Abhydrolase_4 domain-containing protein (PLEOSDRAFT_1111900), Pleurotus ostreatus

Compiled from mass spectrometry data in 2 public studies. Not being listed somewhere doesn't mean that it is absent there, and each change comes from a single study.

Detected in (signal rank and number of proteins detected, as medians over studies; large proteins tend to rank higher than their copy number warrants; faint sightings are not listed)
- cultured cells: no. 700 of 3500 (2 studies, 370 to 1000)

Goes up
- Pleurotus ostreatus mycelium grown in submerged culture | xylose only vs glucose only as carbon source | 10-fold (n=2)
- Pleurotus ostreatus mycelium grown in submerged culture | 70% glucose/30% xylose vs glucose only as carbon source | 1.7-fold (n=2)
- Pleurotus ostreatus mycelium grown in submerged culture | 30% glucose/70% xylose vs glucose only as carbon source | 5.7-fold (n=2)